**TMED10, Transmembrane emp24 domain-containing protein 10, Equus caballus**

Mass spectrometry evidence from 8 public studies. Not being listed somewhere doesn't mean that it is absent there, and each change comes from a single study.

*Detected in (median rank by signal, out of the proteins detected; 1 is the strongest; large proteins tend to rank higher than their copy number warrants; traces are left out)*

  endometrium [rank 460 of 2000 (1 study)]
  myofibroblasts [rank 680 of 3200 (1 study)]
  right ventricle [rank 860 of 4600 (1 study)]
  left atrium [rank 810 of 3100 (3 studies, 620 to 1300)]
  dental pulp [rank 470 of 880 (1 study)]
  superficial digital flexor tendon [rank 1100 of 4600 (1 study)]
  articular cartilage [rank 950 of 3000 (1 study)]
  right atrium [rank 1300 of 3900 (2 studies, 1000 to 1500)]
  common digital extensor tendon [rank 1300 of 3800 (1 study)]
  deep digital flexor tendon [rank 1300 of 3900 (1 study)]
  left ventricle [rank 1300 of 3600 (2 studies, 900 to 1800)]